Title: Afadin proximity partners in dog MDCK kidney epithelial cells by BioID

Rat Afadin, an adaptor that links cadherin-based adherens junctions to the actin cytoskeleton, was fused at either its N- or C-terminus to the promiscuous biotin ligase BirA*. The fusion was expressed from a doxycycline-repressible promoter in confluent MDCK T23 canine kidney epithelial cells, and the cells were given biotin for 24 hours. Biotinylated proteins were captured on streptavidin beads and compared with captures from cells expressing BirA* alone, which labels proteins throughout the cell.

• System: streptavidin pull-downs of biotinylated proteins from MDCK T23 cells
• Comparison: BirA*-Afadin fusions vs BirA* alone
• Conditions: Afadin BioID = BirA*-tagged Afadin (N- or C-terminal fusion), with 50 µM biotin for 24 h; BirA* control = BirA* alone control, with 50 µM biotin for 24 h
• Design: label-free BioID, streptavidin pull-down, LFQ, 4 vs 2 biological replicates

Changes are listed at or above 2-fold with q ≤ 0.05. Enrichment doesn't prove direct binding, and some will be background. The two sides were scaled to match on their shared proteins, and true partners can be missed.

Of 384 proteins compared, 51 were enriched.

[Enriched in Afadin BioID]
• TJP1, Tight junction protein 1	990x, 4/4 agree, q=0.0002
• TJP2, Tight junction protein 2	230x, 4/4 agree, q=0.0002
• KIAA1217, KIAA1217	170x, 4/4 agree, q=0.0002
• ISG15, ISG15 ubiquitin like modifier	110x, 4/4 agree, q=0.003
• RAP1A, small monomeric GTPase	35x, 4/4 agree, q=0.003
• CRK, CRK proto-oncogene, adaptor protein	18x, 4/4 agree, q=0.003
• CD2AP, CD2 associated protein	17x, 4/4 agree, q=0.02
• DPYSL2, Dihydropyrimidinase like 2	16x, 4/4 agree, q=0.006
• CTNNA1, Catenin alpha 1	15x, 4/4 agree, q=0.02
• CORO1B, Coronin	14x, 4/4 agree, q=0.004
• A0A8I3NV57, Ladinin 1	12x, 4/4 agree, q=0.02
• EFHD1, EF-hand domain family member D1	8.5x, 4/4 agree, q=0.005
• FAM91A1, Family with sequence similarity 91 member A1	8.2x, 4/4 agree, q=0.007
• LYPLA2, palmitoyl-protein hydrolase	7.9x, 4/4 agree, q=0.01
• VCPIP1, ubiquitinyl hydrolase 1	6.2x, 4/4 agree, q=0.05
• UBA52, Ubiquitin-ribosomal protein eL40 fusion protein	5.2x, 4/4 agree, q=0.02
• JUP, Junction plakoglobin	4.9x, 4/4 agree, q=0.02
• CTTN, Cortactin	4.9x, 4/4 agree, q=0.01
• TAGLN2, Transgelin	4.2x, 4/4 agree, q=0.02
• CNN3, Calponin	3.8x, 4/4 agree, q=0.03
• ATP6V1A, H(+)-transporting two-sector ATPase	3.6x, 2/2 agree, q=0.04
• EIF5, Eukaryotic translation initiation factor 5	3.5x, 4/4 agree, q=0.04
• CMPK1, UMP-CMP kinase	3.5x, 3/3 agree, q=0.02
• ANXA2, Annexin A2	3.4x, 4/4 agree, q=0.05
• NDRG1, N-myc downstream regulated 1	3.1x, 4/4 agree, q=0.03

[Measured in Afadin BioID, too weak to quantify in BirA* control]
• LZTS2, Leucine zipper putative tumor suppressor 2	4/4 replicates
• NECTIN3, Nectin cell adhesion molecule 3	4/4 replicates
• SCRIB, Protein scribble homolog	4/4 replicates
• TP53BP2, Tumor protein p53 binding protein 2	4/4 replicates
• NECTIN2, Nectin cell adhesion molecule 2	4/4 replicates
• ERBIN, Erbb2 interacting protein	4/4 replicates
• PLEKHA5, Pleckstrin homology domain containing A5	4/4 replicates
• CCDC85C, Coiled-coil domain containing 85C	4/4 replicates
• PLEKHA6, Pleckstrin homology domain containing A6	4/4 replicates
• PARD3B, Par-3 family cell polarity regulator beta	4/4 replicates
• ZDHHC5, Palmitoyltransferase ZDHHC5	4/4 replicates
• LOC478670, LIM domain containing preferred translocation partner in lipoma	4/4 replicates
• EPS8L2, EPS8 like 2	4/4 replicates
• CXADR, CXADR Ig-like cell adhesion molecule	4/4 replicates
• ABLIM1, Actin binding LIM protein 1	4/4 replicates
• MAGI3, Membrane associated guanylate kinase, WW and PDZ domain containing 3	4/4 replicates
• SNAP29, Synaptosome associated protein 29	4/4 replicates
• LMO7, LIM domain 7	4/4 replicates
• PPP1R13B, Protein phosphatase 1 regulatory subunit 13B	4/4 replicates
• WIPI2, WD repeat domain, phosphoinositide interacting 2	4/4 replicates
• FNBP1L, Formin-binding protein 1-like	4/4 replicates
• YAP1, Transcriptional coactivator YAP1	4/4 replicates
• FRMD4B, FERM domain containing 4B	4/4 replicates
• SORBS1, Sorbin and SH3 domain containing 1	4/4 replicates
• STK38, Uncharacterized protein	4/4 replicates
• PDAP1, PDGFA associated protein 1	4/4 replicates

Proteins enriched with Afadin include the tight junction scaffolds ZO-1 and ZO-2, the Afadin-binding adhesion molecules nectin-2 and nectin-3, alpha-catenin and plakoglobin of the adherens junction, and polarity or junction-associated proteins such as SCRIB, ERBIN, PARD3B, PLEKHA5 and PLEKHA6. Proximity labelling marks proteins within tens of nanometres of the bait, so enrichment does not by itself show direct binding. Results from the N- and C-terminal fusions are pooled here, and the two ends of Afadin may label partly different neighbours.